## Equus caballus CARD19, Caspase recruitment domain family member 19 [F7C420]

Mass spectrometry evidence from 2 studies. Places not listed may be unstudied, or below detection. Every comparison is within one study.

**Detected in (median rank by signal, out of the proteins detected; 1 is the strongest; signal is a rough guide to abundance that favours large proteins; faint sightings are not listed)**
- common digital extensor tendon — rank 1800 of 3800 (1 study)
- superficial digital flexor tendon — rank 2200 of 4600 (1 study)
- deep digital flexor tendon — rank 2100 of 3900 (1 study)
- left ventricle — rank 3100 of 4500 (1 study)